## AKAP17A, A-kinase anchor protein 17A in Homo sapiens [Q02040] (entries 1 to 245 of 491)

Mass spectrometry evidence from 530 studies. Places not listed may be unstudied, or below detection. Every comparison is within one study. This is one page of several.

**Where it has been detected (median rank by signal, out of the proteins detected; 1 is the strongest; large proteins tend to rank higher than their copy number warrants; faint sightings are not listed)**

  skin fibroblasts | no. 200 of 5700 (3 studies, 79 to 2200)
  pancreatic stroma | no. 250 of 5300 (1 study)
  vertebra bone marrow | no. 370 of 5400 (1 study)
  meninges | no. 390 of 3100 (1 study)
  skull bone marrow | no. 540 of 4300 (1 study)
  OECM-1 cells | no. 790 of 6700 (1 study)
  KG-1 cells | no. 800 of 6000 (1 study)
  pelvis bone marrow | no. 780 of 5500 (1 study)
  CD8+ CAR-T cells | no. 840 of 6400 (1 study)
  skull | no. 760 of 5100 (1 study)
  RS4;11 cells | no. 850 of 5800 (1 study)
  SKM-1 cells | no. 950 of 6000 (1 study)
  KG-1a cells | no. 1000 of 6000 (1 study)
  vertebra | no. 1000 of 5700 (1 study)
  dermal fibroblasts | no. 1000 of 5900 (3 studies, 130 to 2200)
  exocrine pancreas parenchyma | no. 1100 of 5900 (1 study)
  SD-1 cells | no. 1100 of 5700 (1 study)
  VL-17A cells | no. 1200 of 6100 (1 study)
  EOL-1 cells | no. 1200 of 5900 (1 study)
  PL-21 cells | no. 1200 of 5700 (1 study)
  ML-2 cells | no. 1300 of 5800 (1 study)
  HEL92.1.7 cells | no. 1300 of 5800 (1 study)
  ME-1 cells | no. 1300 of 5800 (1 study)
  anus | no. 850 of 2600 (1 study)
  embryoid bodies | no. 1400 of 7200 (1 study)
  KYSE-270 cells | no. 1600 of 8300 (1 study)
  KM12SM cells | no. 1400 of 6700 (1 study)
  NB4 cells | no. 1400 of 6000 (1 study)
  cholangiocytes | no. 1600 of 7500 (1 study)
  UT-7 cells | no. 1400 of 5900 (1 study)
  iPSC-derived myoblasts | no. 1400 of 5700 (1 study)
  OCI-AML5 cells | no. 1400 of 5900 (1 study)
  MM6 cells | no. 1400 of 5900 (1 study)
  COR-L24 cells | no. 1800 of 8500 (1 study)
  Merkel cell carcinoma xenograft tumor (Homo sapiens with Mus musculus) | no. 2000 of 11000 (1 study)
  N/TERT-1 keratinocytes | no. 1600 of 6900 (1 study)
  Mono-Mac-6 cells | no. 1500 of 6000 (1 study)
  PLB-985 cells | no. 1500 of 5900 (1 study)
  Burkitt lymphoma tumor | no. 1400 of 4900 (1 study)
  Kasumi-1 cells | no. 1600 of 5900 (1 study)
  A2780 cells | no. 1800 of 7600 (2 studies, 1100 to 2500)
  SIG-M5 cells | no. 1600 of 5800 (1 study)
  BT-20 cells | no. 1900 of 8100 (1 study)
  T-REx-293 cells | no. 2000 of 8900 (1 study)
  TT cells | no. 1900 of 8100 (1 study)
  OCI-Ly1 cells | no. 1900 of 7900 (1 study)
  GSC456 glioblastoma stem cells | no. 1800 of 7000 (1 study)
  THP-1 macrophages (Homo sapiens with Vaccinia virus) | no. 1800 of 7200 (1 study)
  KM12C cells | no. 1800 of 6800 (1 study)
  renal proximal tubular epithelial cells (Homo sapiens with BK polyomavirus) | no. 1900 of 7500 (1 study)
  renal proximal tubular epithelial cells | no. 1900 of 7500 (1 study)
  colon organoids | no. 1900 of 7500 (1 study)
  SU.86.86 cells | no. 2000 of 7900 (1 study)
  pelvis | no. 1700 of 5400 (1 study)
  fibroblasts (Homo sapiens with Human betaherpesvirus 5) | no. 1900 of 6900 (1 study)
  urothelial cells (Homo sapiens with BK polyomavirus) | no. 2000 of 7500 (1 study)
  MOLM-13 cells | no. 1800 of 5800 (3 studies, 1300 to 4400)
  urothelial cells | no. 2100 of 7500 (1 study)
  HL-60 cells | no. 1600 of 4800 (2 studies, 1500 to 1700)
  OCI-AML2 cells | no. 1700 of 5200 (2 studies, 1300 to 2200)
  OV231 cells | no. 2000 of 7200 (1 study)
  iPSC-derived dopaminergic neurons | no. 2300 of 8800 (1 study)
  iPSC-derived neural cells | no. 2300 of 8300 (1 study)
  prostate cancer cells | no. 2400 of 9600 (1 study)
  proximal tubular epithelial cells | no. 2000 of 6400 (1 study)
  pleura | no. 1900 of 5500 (1 study)
  RC-K8 cells | no. 2300 of 7800 (1 study)
  HT-1080 cells | no. 2400 of 8200 (3 studies, 2000 to 3000)
  VCaP cells | no. 2200 of 7100 (1 study)
  BT-549 cells | no. 2200 of 7200 (2 studies)
  ARPE-19 cells | no. 2400 of 8300 (1 study)
  T-ALL cells | no. 2300 of 7500 (1 study)
  iPSC-derived neuronal cells | no. 2400 of 7600 (1 study)
  trophectoderm-like cells | no. 2500 of 8600 (1 study)
  Flp-In T-REx 293 cells | no. 2500 of 8300 (1 study)
  MV4-11 cells | no. 2300 of 6700 (5 studies, 1200 to 4400)
  LS1034 cells | no. 2500 of 7900 (1 study)
  SUM159PT cells | no. 2300 of 6400 (3 studies, 1800 to 2900)
  AGS cells | no. 2300 of 6500 (2 studies, 1300 to 3400)
  SEM cells | no. 2600 of 8100 (1 study)
  MDA-MB-231 cells | no. 2300 of 6200 (15 studies, middle half 2000 to 3100)
  iPSC-derived astrocytes | no. 2400 of 6800 (4 studies, 280 to 3900)
  Hs 578T cells | no. 2200 of 5600 (2 studies, 2000 to 2400)
  TIG-3 cells | no. 2400 of 6700 (1 study)
  bone marrow plasma cells | no. 2300 of 5900 (1 study)
  EBC-1 cells | no. 2500 of 7100 (1 study)
  NBL-S cells | no. 1900 of 3900 (1 study)
  CD34+ hematopoietic stem/progenitor cells | no. 2500 of 7000 (1 study)
  lymphoma cell lines | no. 2800 of 9100 (1 study)
  soleus muscle | no. 2300 of 5800 (1 study)
  MCF10A cells | no. 2500 of 7200 (5 studies, 1300 to 4400)
  endothelial colony forming cells | no. 2700 of 8300 (1 study)
  hTERT RPE-1 cells | no. 2700 of 7800 (2 studies, 1300 to 4000)
  U1 cells (Homo sapiens with Human immunodeficiency virus 1) | no. 2400 of 6400 (1 study)
  limbal epithelial stem cells | no. 1900 of 4100 (1 study)
  medulloblastoma tumor | no. 2800 of 8300 (1 study)
  PEO1 cells | no. 2400 of 6300 (1 study)
  NCI-H929 cells | no. 2800 of 8500 (1 study)
  1BR3-hTERT cells | no. 2600 of 7400 (1 study)
  OCI-AML3 cells | no. 2200 of 5200 (2 studies, 1600 to 2800)
  D283 Med cells | no. 3000 of 9600 (1 study)
  pluripotent stem cells | no. 2300 of 5600 (1 study)
  naive pluripotent stem cells | no. 2000 of 4300 (1 study)
  foreskin fibroblasts | no. 2600 of 7200 (1 study)
  liver metastasis | no. 2600 of 7000 (1 study)
  BLM cells | no. 2700 of 7700 (1 study)
  CD4+ CAR-T cells | no. 2200 of 5100 (1 study)
  HFF-1 cells | no. 2500 of 6500 (2 studies, 680 to 4400)
  melanoma | no. 2700 of 7300 (3 studies, 1400 to 3500)
  A673 cells | no. 2400 of 5900 (2 studies, 1600 to 3200)
  SET-2 cells | no. 2400 of 5900 (1 study)
  prostate tumor orthograft (Homo sapiens with Mus musculus) | no. 1700 of 3000 (1 study)
  iPSC-derived cardiac cells | no. 2600 of 6800 (1 study)
  NALM-6 cells | no. 2900 of 8100 (1 study)
  neural stem cells | no. 2900 of 8400 (2 studies, 2800 to 3000)
  HFFF2 cells (Homo sapiens with Human betaherpesvirus 5) | no. 2600 of 6800 (1 study)
  KBM-7 cells | no. 2800 of 7500 (1 study)
  iPSC-derived microglia | no. 2600 of 6500 (1 study)
  OVCAR-3 cells | no. 3000 of 8700 (2 studies, 2300 to 3700)
  glioblastoma cells | no. 2700 of 6800 (2 studies, 1400 to 4000)
  SK-MEL-147 cells | no. 2900 of 8000 (1 study)
  NCI-H2030 cells | no. 2500 of 5600 (2 studies, 2100 to 2900)
  cultured cancer cells | no. 3000 of 8300 (1 study)
  embryonic stem cells | no. 2800 of 7200 (5 studies, 2300 to 3900)
  MAST109 cells | no. 3100 of 8700 (1 study)
  transplanted colon organoids | no. 2700 of 6700 (1 study)
  intermediate monocytes | no. 2100 of 4100 (1 study)
  HaCaT cells (Homo sapiens with Human alphaherpesvirus 1) | no. 2500 of 5800 (1 study)
  CD4+ T cells | no. 3000 of 7700 (2 studies, 2300 to 3600)
  T47D cells | no. 2600 of 5900 (3 studies, 2500 to 3900)
  A549-ACE2 cells | no. 2500 of 5700 (2 studies, 1600 to 3400)
  A431 cells | no. 3000 of 8000 (2 studies, 2500 to 3500)
  U-937 cells | no. 2600 of 6100 (4 studies, 1800 to 2800)
  fibroblasts | no. 2800 of 6800 (5 studies, 81 to 3500)
  RKO cells | no. 2900 of 7100 (4 studies, 2600 to 4000)
  KCNR cells | no. 3200 of 8700 (1 study)
  MOLT-4 cells | no. 2500 of 5600 (2 studies, 1800 to 3300)
  MDA-MB-231-LM2 cells | no. 2600 of 5600 (1 study)
  medulloblastoma | no. 3000 of 7700 (2 studies, 2700 to 3300)
  Jurkat cells | no. 3000 of 7500 (9 studies, middle half 2700 to 4000)
  SK-MEL-28 cells | no. 3600 of 11000 (1 study)
  A375 cells | no. 2800 of 6500 (8 studies, middle half 2600 to 3100)
  22Rv1 cells | no. 2700 of 6000 (5 studies, 1900 to 3400)
  induced neurons | no. 3100 of 7600 (3 studies, 2700 to 4500)
  iPSC-derived retinal pigment epithelium | no. 3000 of 7600 (1 study)
  colon goblet cells | no. 2900 of 6800 (1 study)
  neural progenitor cells | no. 3000 of 7300 (3 studies, 2500 to 3200)
  A549-ACE2 cells (Homo sapiens with Severe acute respiratory syndrome coronavirus 2) | no. 2700 of 5700 (2 studies, 1800 to 3500)
  cortical plate | no. 1800 of 2600 (1 study)
  kidney organoids | no. 2200 of 3800 (2 studies, 2000 to 2400)
  SH-SY5Y cells | no. 3100 of 7500 (12 studies, middle half 2400 to 3700)
  induced pluripotent stem cells | no. 3100 of 7800 (11 studies, middle half 2500 to 3800)
  AML cells | no. 2700 of 5800 (4 studies, 830 to 3700)
  neurons | no. 2700 of 5800 (1 study)
  tumor pericytes | no. 2700 of 5600 (1 study)
  TEX cells | no. 3000 of 6800 (1 study)
  skeletal muscle | no. 2600 of 5100 (1 study)
  HepG2 cells | no. 3200 of 7700 (13 studies, middle half 2800 to 3800)
  induced hepatocytes | no. 2800 of 5900 (1 study)
  HEK293 cells | no. 3100 of 7100 (27 studies, middle half 2400 to 3600)
  hepatocytes | no. 2700 of 5200 (1 study)
  A549 cells (Homo sapiens with Influenza A virus) | no. 3500 of 8600 (3 studies, 2600 to 4100)
  Mast97 cells | no. 3500 of 8700 (1 study)
  liver | no. 2800 of 5400 (4 studies, 1500 to 4700)
  MIA PaCa-2 cells | no. 2900 of 6100 (8 studies, middle half 2800 to 3200)
  pancreatic islets | no. 3100 of 6900 (1 study)
  iPSC-derived cardioids | no. 2600 of 4600 (1 study)
  SW620 cells | no. 3100 of 6800 (3 studies, 1300 to 3700)
  HT-29 cells | no. 3500 of 8300 (4 studies, 2700 to 4600)
  SW480 cells | no. 3300 of 7400 (6 studies, 1200 to 4400)
  NLF cells | no. 2300 of 3600 (1 study)
  differentiated neural progenitor cells | no. 2900 of 5900 (1 study)
  OV81.2 cells | no. 3200 of 7200 (1 study)
  SK-BR-3 cells | no. 2900 of 5700 (2 studies, 2300 to 3500)
  Ewing sarcoma xenograft tumors (Homo sapiens with Mus musculus) | no. 2900 of 5600 (1 study)
  THP-1 cells | no. 3000 of 6100 (10 studies, middle half 1700 to 3200)
  NCI-H1975 cells | no. 3500 of 7900 (1 study)
  kidney tubular epithelial cells | no. 3700 of 9200 (1 study)
  293T cells | no. 3400 of 7600 (1 study)
  MCF-7 cells | no. 3200 of 6600 (13 studies, middle half 2600 to 4200)
  low-grade serous ovarian cancer cells | no. 2300 of 3400 (1 study)
  mesenchymal stem cells | no. 3200 of 6900 (2 studies, 2600 to 3800)
  double-positive cells | no. 3000 of 5800 (1 study)
  293T cells (Homo sapiens with Severe acute respiratory syndrome coronavirus 2) | no. 3400 of 7600 (1 study)
  MEG-01 cells | no. 3300 of 7300 (2 studies, 2000 to 4700)
  THP-1 cells (Homo sapiens with Semliki Forest virus) | no. 2700 of 4900 (1 study)
  NCI-H1568 cells | no. 3300 of 7200 (1 study)
  Huh7 cells | no. 3500 of 7900 (6 studies, 1500 to 5000)
  HLE-B3 cells | no. 2700 of 4600 (1 study)
  QH cells | no. 2300 of 3500 (1 study)
  exocrine pancreas | no. 3200 of 6700 (1 study)
  cervical squamous cell carcinoma cells | no. 3200 of 6300 (1 study)
  SNU-423 cells | no. 3200 of 6600 (1 study)
  MFM223 and MDA-MB-231 cells | no. 3300 of 6900 (1 study)
  MM.1S cells | no. 3200 of 6400 (6 studies, 1200 to 4700)
  skin tumor | no. 3200 of 6500 (1 study)
  pancreatic cancer cells | no. 3100 of 5900 (2 studies, 1600 to 4600)
  HEK293T cells | no. 3200 of 6400 (25 studies, middle half 2600 to 4000)
  cardiac organoids | no. 3300 of 6600 (1 study)
  cerebral organoids | no. 3500 of 7700 (2 studies, 3100 to 4000)
  pancreas | no. 3000 of 5400 (2 studies, 2800 to 3200)
  patient-derived tumoroids | no. 3300 of 6600 (1 study)
  JJN-3 cells | no. 3800 of 8400 (1 study)
  cancer cell lines | no. 3400 of 6900 (2 studies, 2300 to 4500)
  SW1463 cells | no. 3800 of 8600 (1 study)
  A549 cells | no. 3500 of 7100 (16 studies, middle half 3000 to 4000)
  iPSC-derived cardiomyocytes | no. 3300 of 6500 (3 studies, 2900 to 3800)
  fibroblasts (Homo sapiens with Murine respirovirus) | no. 3500 of 7300 (1 study)
  HCT-15 cells | no. 3200 of 5900 (2 studies, 2300 to 4000)
  glioma stem cells | no. 3800 of 8500 (2 studies, 2600 to 5000)
  K562 cells | no. 3500 of 7000 (14 studies, middle half 2900 to 4400)
  Calu-3 cells | no. 3600 of 7400 (1 study)
  H9 embryonic stem cells | no. 2800 of 4600 (1 study)
  OVCAR-8 cells | no. 3400 of 6600 (1 study)
  CHME3 cells | no. 2600 of 3800 (1 study)
  HUVEC | no. 3800 of 8500 (3 studies, 3800 to 4600)
  HEK293T cells (Homo sapiens with Severe acute respiratory syndrome coronavirus 2) | no. 3000 of 5200 (1 study)
  HMy2.C1R cells | no. 3700 of 7700 (1 study)
  DKFZ-BT40 cells | no. 3100 of 5600 (1 study)
  BJ-5ta cells | no. 3400 of 6400 (1 study)
  SK-N-BE(2) cells (Homo sapiens with Human alphaherpesvirus 3) | no. 3100 of 5600 (1 study)
  DLD-1 cells | no. 4000 of 8900 (3 studies, 1700 to 4900)
  lentoid bodies | no. 3900 of 8700 (1 study)
  A549 cells (Homo sapiens with Human adenovirus C serotype 5) | no. 3200 of 5600 (1 study)
  Huh7 cells (Homo sapiens with Severe acute respiratory syndrome coronavirus 2) | no. 3700 of 7600 (1 study)
  KM12 cells | no. 3200 of 5500 (2 studies, 2900 to 3400)
  iPSC-derived astrocytes (Homo sapiens with JC polyomavirus) | no. 3700 of 7600 (1 study)
  DKFZ-BT66 cells | no. 3200 of 5700 (1 study)
  GP2d cells | no. 3400 of 6200 (1 study)
  breast | no. 3300 of 5900 (1 study)
  SaOS-2 cells | no. 3600 of 7000 (1 study)
  GAMG cells | no. 3600 of 7000 (2 studies, 3000 to 4200)
  T cells | no. 3000 of 4800 (4 studies, 980 to 3400)
  H460 cells | no. 3500 of 6500 (1 study)
  HFFF2 cells | no. 3600 of 6700 (1 study)
  PSN1 cells | no. 4100 of 8900 (1 study)
  telencephalic organoids | no. 3400 of 5900 (1 study)
  HFFF-TERT fibroblasts (Homo sapiens with human cytomegalovirus) | no. 3300 of 5800 (1 study)
  HAP1 cells | no. 3700 of 7200 (8 studies, middle half 2700 to 4000)
  Flp-In 293 cells | no. 3900 of 7700 (1 study)
  LPS141 cells | no. 3600 of 6600 (1 study)
  Caco-2 cells (Homo sapiens with Severe acute respiratory syndrome coronavirus 2) | no. 3500 of 6100 (2 studies, 3000 to 4000)
  HFFF-TERT fibroblasts (Homo sapiens with Human betaherpesvirus 5) | no. 3700 of 7000 (2 studies, 3100 to 4300)
  breast tumor | no. 3000 of 4600 (3 studies, 1700 to 4300)
  luminal progenitor cells | no. 3400 of 5800 (1 study)